Ubiquitin carboxyl-terminal hydrolase 8 (UBP8), Saccharomyces cerevisiae

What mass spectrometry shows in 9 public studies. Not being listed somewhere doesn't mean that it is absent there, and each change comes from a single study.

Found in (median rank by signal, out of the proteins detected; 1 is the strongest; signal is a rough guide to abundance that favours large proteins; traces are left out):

  cultured cells [no. 2500 of 4000 (5 studies, 1900 to 3100)]

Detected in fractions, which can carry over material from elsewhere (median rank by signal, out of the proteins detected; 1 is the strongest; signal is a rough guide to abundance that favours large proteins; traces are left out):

  cultured cells, chromatin [no. 830 of 4600 (1 study)]

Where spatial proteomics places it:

  nucleus [yeast cells]

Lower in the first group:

  tunicamycin (4 h) vs untreated [wild-type Saccharomyces cerevisiae cells grown in SCD medium]: 1.7× (n=4)
  Zeocin vs untreated, in wild-type cells [chromatin fraction of alpha-factor G1-arrested Saccharomyces cerevisiae cells]: 1.7× (n=3)